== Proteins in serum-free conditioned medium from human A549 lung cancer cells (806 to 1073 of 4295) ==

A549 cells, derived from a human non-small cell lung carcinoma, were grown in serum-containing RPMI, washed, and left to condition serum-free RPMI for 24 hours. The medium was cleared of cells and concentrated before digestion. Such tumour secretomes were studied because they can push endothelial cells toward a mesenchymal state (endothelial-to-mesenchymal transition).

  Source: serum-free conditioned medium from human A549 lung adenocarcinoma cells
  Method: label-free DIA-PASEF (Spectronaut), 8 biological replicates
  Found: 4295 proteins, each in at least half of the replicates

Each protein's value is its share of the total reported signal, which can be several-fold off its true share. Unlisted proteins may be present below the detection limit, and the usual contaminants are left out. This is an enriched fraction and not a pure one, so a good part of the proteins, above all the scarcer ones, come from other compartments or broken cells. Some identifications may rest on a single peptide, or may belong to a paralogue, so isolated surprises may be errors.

PCMT1 (Protein-L-isoaspartate(D-aspartate) O-methyltransferase): 170 ppm; SGTA (Small glutamine-rich tetratricopeptide repeat-containing protein alpha): 170 ppm; INHBB (Inhibin beta B chain): 170 ppm; EXT2 (Exostosin-2): 170 ppm; GLRX (Glutaredoxin-1): 170 ppm; PPP3CA (Protein phosphatase 3 catalytic subunit alpha): 170 ppm; EIF4A3 (Eukaryotic initiation factor 4A-III): 170 ppm; LSM8 (U6 snRNA-associated Sm-like protein LSm8): 170 ppm; CCN1 (CCN family member 1): 170 ppm; CNPY2 (Protein canopy homolog 2): 170 ppm; NAGLU (Alpha-N-acetylglucosaminidase): 170 ppm.
DYNC1I2 (Cytoplasmic dynein 1 intermediate chain 2): 170 ppm; RPL22 (Large ribosomal subunit protein eL22): 170 ppm; STC2 (Stanniocalcin-2): 170 ppm; EIF3C (Eukaryotic translation initiation factor 3 subunit C): 170 ppm; AP2B1 (AP-2 complex subunit beta): 170 ppm; CANX (Calnexin): 170 ppm; DLD (Dihydrolipoyl dehydrogenase, mitochondrial): 170 ppm; TRAP1 (Heat shock protein 75 kDa, mitochondrial): 170 ppm; KARS1 (Lysine--tRNA ligase): 170 ppm; AHCYL2 (Adenosylhomocysteinase 3): 170 ppm; IL1RAP (Interleukin-1 receptor accessory protein): 170 ppm.
ACOT1 (Acyl-coenzyme A thioesterase 1): 170 ppm; ECM1 (Extracellular matrix protein 1): 170 ppm; UFM1 (Ubiquitin-fold modifier 1): 170 ppm; CPE (Carboxypeptidase E): 170 ppm; ARHGEF40 (Rho guanine nucleotide exchange factor 40): 170 ppm; TUBA1C (Tubulin alpha-1C chain): 170 ppm; CHID1 (Chitinase domain-containing protein 1): 170 ppm; BROX (BRO1 domain-containing protein BROX): 160 ppm; ADSS2 (Adenylosuccinate synthetase isozyme 2): 160 ppm; RECQL (ATP-dependent DNA helicase Q1): 160 ppm; VASN (Vasorin): 160 ppm.
POTEKP (Putative beta-actin-like protein 3): 160 ppm; MYOF (Myoferlin): 160 ppm; HAPLN3 (Hyaluronan and proteoglycan link protein 3): 160 ppm; ETF1 (Eukaryotic peptide chain release factor subunit 1): 160 ppm; GALC (Galactocerebrosidase): 160 ppm; KIF5A (Kinesin heavy chain isoform 5A): 160 ppm; DHX15 (ATP-dependent RNA helicase DHX15): 160 ppm; ECHS1 (Enoyl-CoA hydratase, mitochondrial): 160 ppm; LTBP1 (Latent-transforming growth factor beta-binding protein 1): 160 ppm; BST1 (ADP-ribosyl cyclase/cyclic ADP-ribose hydrolase 2): 160 ppm; RPS6 (Small ribosomal subunit protein eS6): 160 ppm.
NOMO3/NOMO1/NOMO2 (BOS complex subunit NOMO3): 160 ppm; ELOC (Elongin-C): 160 ppm; SUSD5 (Sushi domain-containing protein 5): 160 ppm; CARHSP1 (Calcium-regulated heat-stable protein 1): 160 ppm; NIBAN2 (Protein Niban 2): 160 ppm; TXNDC5 (Thioredoxin domain-containing protein 5): 160 ppm; SNX2 (Sorting nexin-2): 160 ppm; RCC2 (Protein RCC2): 160 ppm; TUBB2A (Tubulin beta-2A chain): 160 ppm; PAPSS1 (Bifunctional 3'-phosphoadenosine 5'-phosphosulfate synthase 1): 160 ppm; HMBS (Porphobilinogen deaminase): 160 ppm.
DNAJC9 (DnaJ homolog subfamily C member 9): 160 ppm; SNRPD3 (Small nuclear ribonucleoprotein Sm D3): 160 ppm; NENF (Neudesin): 160 ppm; EREG (Proepiregulin): 160 ppm; MEMO1 (Protein MEMO1): 160 ppm; SSBP1 (Single-stranded DNA-binding protein, mitochondrial): 160 ppm; PDGFA (Platelet-derived growth factor subunit A): 160 ppm; HYOU1 (Hypoxia up-regulated protein 1): 160 ppm; NCOA6 (Nuclear receptor coactivator 6): 160 ppm; ALDH9A1 (4-trimethylaminobutyraldehyde dehydrogenase): 160 ppm; APRT (Adenine phosphoribosyltransferase): 160 ppm.
HDAC2 (Histone deacetylase 2): 160 ppm; ADSL (Adenylosuccinate lyase): 160 ppm; GMPS (GMP synthase [glutamine-hydrolyzing]): 160 ppm; AK3 (GTP:AMP phosphotransferase AK3, mitochondrial): 160 ppm; PTPA (Serine/threonine-protein phosphatase 2A activator): 160 ppm; FTH1 (Ferritin heavy chain): 160 ppm; ACO1 (Cytoplasmic aconitate hydratase): 150 ppm; CSGALNACT1 (Chondroitin sulfate N-acetylgalactosaminyltransferase 1): 150 ppm; LFNG (Beta-1,3-N-acetylglucosaminyltransferase lunatic fringe): 150 ppm; LYPLAL1 (Lysophospholipase-like protein 1): 150 ppm; LSM3 (U6 snRNA-associated Sm-like protein LSm3): 150 ppm.
SNX12 (Sorting nexin-12): 150 ppm; CAPN1 (Calpain-1 catalytic subunit): 150 ppm; PSMC3 (26S proteasome regulatory subunit 6A): 150 ppm; GCNT2 (N-acetyllactosaminide beta-1,6-N-acetylglucosaminyl-transferase): 150 ppm; SRSF2 (Serine/arginine-rich splicing factor 2): 150 ppm; CARS1 (Cysteine--tRNA ligase, cytoplasmic): 150 ppm; ACOT7 (Cytosolic acyl coenzyme A thioester hydrolase): 150 ppm; TSHR (Thyrotropin receptor): 150 ppm; DYNC1H1 (Cytoplasmic dynein 1 heavy chain 1): 150 ppm; VPS26A (Vacuolar protein sorting-associated protein 26A): 150 ppm; CD55 (Complement decay-accelerating factor): 150 ppm.
RPS5 (Small ribosomal subunit protein uS7): 150 ppm; MESD (LRP chaperone MESD): 150 ppm; PFDN2 (Prefoldin subunit 2): 150 ppm; HMGCS1 (Hydroxymethylglutaryl-CoA synthase, cytoplasmic): 150 ppm; ATP5F1D (ATP synthase F(1) complex subunit delta, mitochondrial): 150 ppm; PITPNB (Phosphatidylinositol transfer protein beta isoform): 150 ppm; COPZ1 (Coatomer subunit zeta-1): 150 ppm; GMFG (Glia maturation factor gamma): 150 ppm; SNRPD2 (Small nuclear ribonucleoprotein Sm D2): 150 ppm; SRSF3 (Serine/arginine-rich splicing factor 3): 150 ppm; B3GAT3 (Galactosylgalactosylxylosylprotein 3-beta-glucuronosyltransferase 3): 150 ppm.
SHMT2 (Serine hydroxymethyltransferase, mitochondrial): 150 ppm; HMGB1 (High mobility group protein B1): 150 ppm; MYG1 (MYG1 exonuclease): 150 ppm; FBN1 (Fibrillin-1): 150 ppm; EIF3K (Eukaryotic translation initiation factor 3 subunit K): 150 ppm; MAT2B (Methionine adenosyltransferase 2 subunit beta): 150 ppm; EIF4H (Eukaryotic translation initiation factor 4H): 150 ppm; NOTCH3 (Neurogenic locus notch homolog protein 3): 150 ppm; NAA10 (N-alpha-acetyltransferase 10): 150 ppm; PGM3 (Phosphoacetylglucosamine mutase): 150 ppm; AREG (Amphiregulin): 150 ppm.
HSPA13 (Heat shock 70 kDa protein 13): 150 ppm; TPD52 (Tumor protein D52): 150 ppm; NIF3L1 (NIF3-like protein 1): 150 ppm; CALR (Calreticulin): 150 ppm; TUBB6 (Tubulin beta-6 chain): 140 ppm; QNG1 (Queuosine 5'-phosphate N-glycosylase/hydrolase): 140 ppm; H3-7 (Histone H3-7): 140 ppm; TNFRSF21 (Tumor necrosis factor receptor superfamily member 21): 140 ppm; FUCA1 (Tissue alpha-L-fucosidase): 140 ppm; UBLCP1 (Ubiquitin-like domain-containing CTD phosphatase 1): 140 ppm; ITGA3 (Integrin alpha-3): 140 ppm.
PPP2CA (Serine/threonine-protein phosphatase 2A catalytic subunit alpha isoform): 140 ppm; CD9 (CD9 antigen): 140 ppm; C1QTNF1 (Complement C1q tumor necrosis factor-related protein 1): 140 ppm; RAD23A (UV excision repair protein RAD23 homolog A): 140 ppm; PPP1CB (Serine/threonine-protein phosphatase PP1-beta catalytic subunit): 140 ppm; CALD1 (Caldesmon): 140 ppm; PSMD12 (26S proteasome non-ATPase regulatory subunit 12): 140 ppm; EIF5B (Eukaryotic translation initiation factor 5B): 140 ppm; MAPK1IP1L (MAPK-interacting and spindle-stabilizing protein-like): 140 ppm; ATP5F1B (ATP synthase F(1) complex subunit beta, mitochondrial): 140 ppm; MAN2A1 (Alpha-mannosidase 2): 140 ppm.
TUFM (Elongation factor Tu, mitochondrial): 140 ppm; DTYMK (Thymidylate kinase): 140 ppm; SNRPA1 (U2 small nuclear ribonucleoprotein A'): 140 ppm; TMEM132A (Transmembrane protein 132A): 140 ppm; PFDN1 (Prefoldin subunit 1): 140 ppm; ISOC1 (Isochorismatase domain-containing protein 1): 140 ppm; CRKL (Crk-like protein): 140 ppm; IFI30 (Gamma-interferon-inducible lysosomal thiol reductase): 140 ppm; EIF3A (Eukaryotic translation initiation factor 3 subunit A): 140 ppm; GCLM (Glutamate--cysteine ligase regulatory subunit): 140 ppm; PRG4 (Proteoglycan 4): 140 ppm.
ARPP19 (cAMP-regulated phosphoprotein 19): 140 ppm; RPS3A (Small ribosomal subunit protein eS1): 140 ppm; VEGFC (Vascular endothelial growth factor C): 140 ppm; STC1 (Stanniocalcin-1): 140 ppm; NLN (Neurolysin, mitochondrial): 140 ppm; PLAA (Phospholipase A-2-activating protein): 140 ppm; VPS45 (Vacuolar protein sorting-associated protein 45): 140 ppm; EIF3L (Eukaryotic translation initiation factor 3 subunit L): 140 ppm; ENAH (Protein enabled homolog): 140 ppm; DARS1 (Aspartate--tRNA ligase, cytoplasmic): 140 ppm; CCT6A (T-complex protein 1 subunit zeta): 140 ppm.
ATP6V1A (V-type proton ATPase catalytic subunit A): 140 ppm; RPS20 (Small ribosomal subunit protein uS10): 130 ppm; EML4 (Echinoderm microtubule-associated protein-like 4): 130 ppm; LACTB2 (Endoribonuclease LACTB2): 130 ppm; TIPRL (TIP41-like protein): 130 ppm; PFDN5 (Prefoldin subunit 5): 130 ppm; UBE2A (Ubiquitin-conjugating enzyme E2 A): 130 ppm; BLOC1S5 (Biogenesis of lysosome-related organelles complex 1 subunit 5): 130 ppm; FBLN5 (Fibulin-5): 130 ppm; SDC4 (Syndecan-4): 130 ppm; SARNP (SAP domain-containing ribonucleoprotein): 130 ppm.
EWSR1 (RNA-binding protein EWS): 130 ppm; CUTC (Copper homeostasis protein cutC homolog): 130 ppm; HSPA4L (Heat shock 70 kDa protein 4L): 130 ppm; ADI1 (Acireductone dioxygenase): 130 ppm; NUDT21 (Cleavage and polyadenylation specificity factor subunit 5): 130 ppm; MAD2L1 (Mitotic spindle assembly checkpoint protein MAD2A): 130 ppm; CRYZ (Quinone oxidoreductase): 130 ppm; PIN1 (Peptidyl-prolyl cis-trans isomerase NIMA-interacting 1): 130 ppm; HEXIM1 (Protein HEXIM1): 130 ppm; SEPTIN7 (Septin-7): 130 ppm; XPNPEP1 (Xaa-Pro aminopeptidase 1): 130 ppm.
RPL23A (Large ribosomal subunit protein uL23): 130 ppm; ATXN10 (Ataxin-10): 130 ppm; SERPINH1 (Serpin H1): 130 ppm; SDSL (Serine dehydratase-like): 130 ppm; LTBP4 (Latent-transforming growth factor beta-binding protein 4): 130 ppm; SUB1 (Activated RNA polymerase II transcriptional coactivator p15): 130 ppm; HNRNPH1 (Heterogeneous nuclear ribonucleoprotein H): 130 ppm; RTCB (RNA-splicing ligase RtcB homolog): 130 ppm; CHMP1A (Charged multivesicular body protein 1a): 130 ppm; ZNF814/ZNF552 (Zinc finger protein 814): 130 ppm; ETFB (Electron transfer flavoprotein subunit beta): 130 ppm.
QDPR (Dihydropteridine reductase): 130 ppm; CDC37 (Hsp90 co-chaperone Cdc37): 130 ppm; NID1 (Nidogen-1): 130 ppm; SRSF9 (Serine/arginine-rich splicing factor 9): 130 ppm; FAT1 (Protocadherin Fat 1): 130 ppm; CCDC80 (Coiled-coil domain-containing protein 80): 130 ppm; RPL7 (Large ribosomal subunit protein uL30): 130 ppm; TMEM106B (Transmembrane protein 106B): 130 ppm; PSPH (Phosphoserine phosphatase): 130 ppm; RPL23 (Large ribosomal subunit protein uL14): 130 ppm; LTBP2 (Latent-transforming growth factor beta-binding protein 2): 130 ppm.
PSMD11 (26S proteasome non-ATPase regulatory subunit 11): 130 ppm; LGMN (Legumain): 130 ppm; ELAVL1 (ELAV-like protein 1): 130 ppm; PPP1R14B (Protein phosphatase 1 regulatory subunit 14B): 130 ppm; NEU1 (Sialidase-1): 130 ppm; RPL4 (Large ribosomal subunit protein uL4): 130 ppm; IAH1 (Isoamyl acetate-hydrolyzing esterase 1 homolog): 130 ppm; PLD3 (5'-3' exonuclease PLD3): 130 ppm; GPRC5A (Retinoic acid-induced protein 3): 130 ppm; EIF4E (Eukaryotic translation initiation factor 4E): 130 ppm; MACF1 (Microtubule-actin cross-linking factor 1, isoforms 1/2/3/4/5): 130 ppm.
IGF2BP1 (Insulin-like growth factor 2 mRNA-binding protein 1): 130 ppm; YARS1 (Tyrosine--tRNA ligase, cytoplasmic): 130 ppm; SUGT1 (Protein SGT1 homolog): 130 ppm; SCAF4 (SR-related and CTD-associated factor 4): 130 ppm; G3BP1 (Ras GTPase-activating protein-binding protein 1): 130 ppm; MENT (Protein MENT): 130 ppm; RPL17 (Large ribosomal subunit protein uL22): 130 ppm; RANGAP1 (Ran GTPase-activating protein 1): 130 ppm; IL18 (Interleukin-18): 120 ppm; RAB2A (Ras-related protein Rab-2A): 120 ppm; CORO1B (Coronin-1B): 120 ppm.
H1-5 (Histone H1.5): 120 ppm; LRP8 (Low-density lipoprotein receptor-related protein 8): 120 ppm; FABP1 (Fatty acid-binding protein, liver): 120 ppm; IFI35 (Interferon-induced 35 kDa protein): 120 ppm; CAD (Multifunctional protein CAD): 120 ppm; SH3KBP1 (SH3 domain-containing kinase-binding protein 1): 120 ppm; CR1L (Complement component receptor 1-like protein): 120 ppm; EIF2A (Eukaryotic translation initiation factor 2A): 120 ppm; HNRNPM (Heterogeneous nuclear ribonucleoprotein M): 120 ppm; NMT1 (Glycylpeptide N-tetradecanoyltransferase 1): 120 ppm; RHOA (Transforming protein RhoA): 120 ppm.
IPO4 (Importin-4): 120 ppm; NUDCD2 (NudC domain-containing protein 2): 120 ppm; DDAH2 (Putative hydrolase DDAH2): 120 ppm; ARCN1 (Coatomer subunit delta): 120 ppm; SRPX2 (Sushi repeat-containing protein SRPX2): 120 ppm; ZNF428 (Zinc finger protein 428): 120 ppm; HNRNPU (Heterogeneous nuclear ribonucleoprotein U): 120 ppm; MCM5 (DNA replication licensing factor MCM5): 120 ppm; CPSF1 (Cleavage and polyadenylation specificity factor subunit 1): 120 ppm; PLIN3 (Perilipin-3): 120 ppm; PLA2G15 (Lysosomal phospholipase A and acyltransferase): 120 ppm.
FAM20C (Extracellular serine/threonine protein kinase FAM20C): 120 ppm; ACTR1B (Beta-centractin): 120 ppm; BLMH (Bleomycin hydrolase): 120 ppm; PLXNB2 (Plexin-B2): 120 ppm; ACYP1 (Acylphosphatase-1): 120 ppm; PRMT5 (Protein arginine N-methyltransferase 5): 120 ppm; CST1 (Cystatin-SN): 120 ppm; SNRPB (Small nuclear ribonucleoprotein-associated proteins B and B'): 120 ppm; PHPT1 (14 kDa phosphohistidine phosphatase): 120 ppm; ZNF207 (BUB3-interacting and GLEBS motif-containing protein ZNF207): 120 ppm; KPNA2 (Importin subunit alpha-1): 120 ppm.
HEBP1 (Heme-binding protein 1): 120 ppm; CMPK1 (UMP-CMP kinase): 120 ppm; CUTA (Protein CutA): 120 ppm; GBE1 (1,4-alpha-glucan-branching enzyme): 120 ppm; NHLRC2 (NHL repeat-containing protein 2): 120 ppm; OSBP (Oxysterol-binding protein 1): 120 ppm; RPL26 (Large ribosomal subunit protein uL24): 120 ppm; LAMP1 (Lysosome-associated membrane glycoprotein 1): 120 ppm; THSD4 (Thrombospondin type-1 domain-containing protein 4): 120 ppm; SEPTIN11 (Septin-11): 120 ppm; RPL18 (Large ribosomal subunit protein eL18): 120 ppm.
AP1B1 (AP-1 complex subunit beta-1): 120 ppm; IGF2R (Cation-independent mannose-6-phosphate receptor): 120 ppm; PCOLCE2 (Procollagen C-endopeptidase enhancer 2): 120 ppm; MGAT1 (Alpha-1,3-mannosyl-glycoprotein 2-beta-N-acetylglucosaminyltransferase): 120 ppm.